I79_002546, Trifunctional enzyme subunit beta, mitochondrial in Cricetulus griseus [G3GXQ4]

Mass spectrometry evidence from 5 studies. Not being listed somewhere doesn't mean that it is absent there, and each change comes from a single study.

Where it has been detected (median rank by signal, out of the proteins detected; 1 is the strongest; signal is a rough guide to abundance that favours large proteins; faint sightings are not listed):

  CHO-K1GS cells	#300 of 4700 (1 study)
  CHO-K1 cells	#760 of 4400 (3 studies, 360 to 1200)

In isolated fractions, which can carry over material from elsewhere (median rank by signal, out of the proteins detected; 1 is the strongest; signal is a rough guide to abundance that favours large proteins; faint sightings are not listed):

  CHO cells, subcellular fractions pooled	#470 of 4600 (1 study)

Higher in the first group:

  CHO-K1 suspension cells from bioreactor cultures; late death phase vs logarithmic phase: 14-fold (n=2)